== Mouse liver metabolites after 11 Gy irradiation versus no irradiation in iron-loaded mice, positive-mode LC-MS ==

Mice loaded with iron dextran by repeated retro-orbital infusion were either left unirradiated or given 11 Gy of caesium-137 gamma rays, split into two fractions. Livers were collected four days later and polar metabolites were measured by reversed-phase LC-MS in positive ion mode.

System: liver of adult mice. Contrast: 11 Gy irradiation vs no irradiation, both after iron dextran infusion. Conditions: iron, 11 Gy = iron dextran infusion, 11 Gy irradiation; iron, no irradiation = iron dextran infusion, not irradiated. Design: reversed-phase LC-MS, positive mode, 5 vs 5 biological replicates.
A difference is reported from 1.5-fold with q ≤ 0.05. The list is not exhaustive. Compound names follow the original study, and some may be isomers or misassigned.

Of 104 compounds tested, 2 were higher and none lower in “iron, 11 Gy” than in “iron, no irradiation”.

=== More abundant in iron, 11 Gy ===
CAR 6:0;DC: 12x, 5/5 agree; Creatine: 1.7x, 5/5 agree.

Few metabolites differ. The strongest is the dicarboxylic acylcarnitine CAR 6:0;DC, a product of fatty acid omega-oxidation, which also rises at this dose in mice without iron loading.